== PIN1 Peptidyl-prolyl cis-trans isomerase in Macaca mulatta ==

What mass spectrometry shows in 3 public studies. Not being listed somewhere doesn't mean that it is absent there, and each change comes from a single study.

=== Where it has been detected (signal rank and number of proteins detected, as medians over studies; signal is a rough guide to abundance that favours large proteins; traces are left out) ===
supramarginal gyrus: rank 520 of 6200 (1 study)
frontal pole: rank 560 of 6000 (1 study)
entorhinal cortex: rank 260 of 1300 (1 study)
hippocampus: rank 580 of 5800 (1 study)
superior temporal gyrus: rank 630 of 6000 (1 study)
primary visual cortex: rank 280 of 1200 (1 study)
dorsolateral prefrontal cortex: rank 280 of 1100 (1 study)
hypothalamus: rank 710 of 6100 (1 study)
thymus: rank 1100 of 6800 (1 study)
aortic arch: rank 1100 of 4800 (1 study)
skeletal muscle: rank 760 of 2000 (1 study)
carotid artery: rank 1300 of 4500 (1 study)
femoral vein: rank 1200 of 3300 (1 study)
cecum: rank 1800 of 6500 (1 study)
ileocecum: rank 1600 of 5300 (1 study)
fallopian tube: rank 2100 of 6400 (1 study)
ovary: rank 1700 of 4400 (1 study)
uterus: rank 1800 of 4800 (1 study)
lung: rank 2500 of 6200 (1 study)
kidney: rank 3100 of 5900 (1 study)
adrenal gland: rank 3700 of 7100 (1 study)
pituitary gland: rank 4400 of 7200 (1 study)

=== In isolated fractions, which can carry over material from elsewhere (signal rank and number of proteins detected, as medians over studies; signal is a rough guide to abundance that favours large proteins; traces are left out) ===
prefrontal cortex, heat-stable fraction: rank 67 of 1200 (1 study)